**Rab18 – Ras-related protein Rab-18 in Rattus norvegicus [Q5EB77]**

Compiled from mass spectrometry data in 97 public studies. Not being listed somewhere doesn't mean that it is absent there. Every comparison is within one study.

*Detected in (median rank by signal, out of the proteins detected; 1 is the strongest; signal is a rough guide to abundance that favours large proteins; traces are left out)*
• trigeminal ganglion — rank 470 of 4800 (1 study)
• INS-1E cells — rank 630 of 6300 (2 studies, 530 to 720)
• cerebellar white matter — rank 580 of 4900 (1 study)
• Sertoli cells — rank 560 of 4400 (1 study)
• cerebellum molecular layer — rank 640 of 5100 (1 study)
• prostate — rank 560 of 3900 (1 study)
• INS-1 832/13 cells — rank 520 of 3200 (1 study)
• lung — rank 660 of 5100 (3 studies, 640 to 1200)
• cerebral cortex — rank 580 of 3900 (1 study)
• spermatocytes — rank 610 of 4300 (1 study)
• primitive heart tube — rank 790 of 7100 (1 study)
• heart primordium — rank 830 of 7200 (1 study)
• spermatids — rank 690 of 4200 (1 study)
• spinal cord — rank 850 of 5500 (4 studies, 420 to 2700)
• testis — rank 630 of 3000 (4 studies, 490 to 910)
• oligodendrocyte precursor cells — rank 700 of 3400 (1 study)
• glomerulus — rank 990 of 6200 (1 study)
• NR8383 cells — rank 770 of 3700 (2 studies, 650 to 890)
• medial prefrontal cortex — rank 940 of 4500 (1 study)
• INS-1 cells — rank 1000 of 5000 (1 study)
• submandibular gland — rank 990 of 4700 (1 study)
• frontal cortex — rank 1100 of 5800 (2 studies, 780 to 1500)
• liver — rank 880 of 3300 (12 studies, middle half 790 to 1100)
• hippocampus — rank 1000 of 4400 (9 studies, middle half 960 to 1100)
• lateral septum — rank 940 of 3800 (1 study)
• blood — rank 570 of 1400 (1 study)
• medial amygdala — rank 1100 of 4500 (1 study)
• astrocytes — rank 960 of 3700 (1 study)
• cochlea — rank 760 of 2000 (1 study)
• nucleus accumbens — rank 1300 of 5900 (2 studies, 1100 to 1500)
• heart — rank 1100 of 4300 (8 studies, middle half 1100 to 1400)
• cortical neurons — rank 980 of 3300 (2 studies, 760 to 1200)
• kidney — rank 1100 of 4000 (6 studies, 640 to 2100)
• brain — rank 950 of 3000 (8 studies, middle half 670 to 1400)
• skeletal muscle — rank 880 of 2600 (2 studies, 640 to 1100)
• bone marrow mesenchymal stromal cells — rank 1500 of 7300 (1 study)
• atrial cardiomyocytes — rank 1200 of 4400 (1 study)
• heart ventricle — rank 870 of 2100 (1 study)
• NR8383 macrophages — rank 690 of 1300 (1 study)
• neocortex — rank 1100 of 3300 (1 study)
• neurointermediate lobe of pituitary — rank 1700 of 7400 (2 studies, 1500 to 1800)
• heart left ventricle — rank 1100 of 3300 (4 studies, 660 to 1400)
• spleen — rank 1000 of 2600 (1 study)
• cardiac fibroblasts — rank 1000 of 2800 (1 study)
• kidney tubules — rank 1500 of 5900 (1 study)
• right ventricle — rank 1500 of 5300 (1 study)
• biotube graft — rank 810 of 1600 (1 study)
• R28 cells — rank 1300 of 4200 (1 study)
• muscle — rank 800 of 1400 (1 study)
• left atrium — rank 1600 of 5600 (1 study)
• right atrium — rank 1600 of 5700 (1 study)
• cardiomyocytes — rank 1300 of 3500 (4 studies, 950 to 1900)
• left ventricle — rank 1600 of 5400 (1 study)
• spinal dorsal horn — rank 940 of 1700 (1 study)
• ependymal cells — rank 770 of 1100 (1 study)
• cultured neuronal cells — rank 2000 of 6300 (1 study)
• PC12 cells — rank 1500 of 3600 (1 study)
• primary hepatocytes — rank 1200 of 2200 (1 study)
• thymus — rank 1800 of 3800 (1 study)
• cardiomyocyte-neuron co-culture — rank 1600 of 2500 (1 study)

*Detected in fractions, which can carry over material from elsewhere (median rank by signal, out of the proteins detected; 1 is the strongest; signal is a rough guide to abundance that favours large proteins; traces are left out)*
• INS-1E cells, membranes — rank 380 of 9300 (1 study)
• brain, synaptic vesicles — rank 250 of 2300 (2 studies, 200 to 300)
• spermatids, manchette — rank 330 of 1700 (1 study)
• L6 myoblasts, membranes — rank 660 of 6200 (1 study)
• liver, microsomes — rank 680 of 5400 (1 study)
• right ventricle, mitochondria — rank 480 of 2500 (1 study)
• INS-1E cells, nucleus — rank 1000 of 9300 (1 study)
• cultured neurons, membranes — rank 560 of 2300 (1 study)
• frontal cortex, synaptosomes — rank 1300 of 6700 (1 study)
• hippocampus, synaptoneurosomes — rank 1100 of 3800 (1 study)

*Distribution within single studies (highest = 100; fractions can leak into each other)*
• brain 100, testis 95, lung 60, liver 58, down to spleen 26
• testis 100, brain 89, liver 63, kidney 48
• fractions of INS-1E cells: membranes 100, nucleus 50, whole 47, cytoplasm 12

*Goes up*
• angiotumoroid (tumor cells plus microvascular fragments) vs microvascular fragment spheroid — angiotumoroids of primary rat breast tumor cells co-cultured with adipose-derived microvascular fragments in low-attachment culture vs spheroids of rat adipose-derived microvascular fragments grown in low-attachment culture — 1.6x (n=4)

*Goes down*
• 3 days of differentiation vs undifferentiated myoblasts — membrane-enriched fraction of rat L6 myoblast cell line differentiated into myotubes — 1.4x (n=3)
• 7-day myotubes vs undifferentiated myoblasts — membrane-enriched fraction of rat L6 myoblast cell line differentiated into myotubes — 1.7x (n=3)

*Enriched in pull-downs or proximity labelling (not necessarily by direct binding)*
• AKAP2 immunoprecipitation vs control IgG — anti-AKAP2 immunoprecipitations from primary rat cardiac fibroblasts — quantified only in AKAP2 IP (n=3)

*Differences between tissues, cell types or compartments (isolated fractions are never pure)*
• cytoplasm vs total lysate — Rattus norvegicus INS-1E cells — 5x lower (n=3)
• membrane fraction vs total lysate — Rattus norvegicus INS-1E cells — 1.7x higher (n=3)
• tubules vs glomeruli, after ex vivo perifusion — Rattus norvegicus — 1.6x lower (n=3)
• skeletal muscle vs heart — Rattus norvegicus — 2.1x higher (n=8, technical repeats)
• testis vs kidney — Rattus norvegicus — 2x higher (n=4)